# Zea mays ZEAMMB73_Zm00001d048102, Peptidase beta subunit [A0A1D6PHI1]

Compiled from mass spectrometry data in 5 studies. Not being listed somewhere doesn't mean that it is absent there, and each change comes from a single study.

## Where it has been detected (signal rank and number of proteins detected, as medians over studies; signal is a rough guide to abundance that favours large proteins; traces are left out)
- root — no. 160 of 1000 (3 studies, 58 to 420)
- root (Zea mays with Herbaspirillum seropedicae) — no. 540 of 1000 (1 study)
- leaf — no. 720 of 1600 (2 studies, 430 to 1000)

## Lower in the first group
- water stress vs well-watered [leaves of drought-sensitive popcorn inbred line L61 (Zea mays var. everta)]: 1.7-fold (n=3)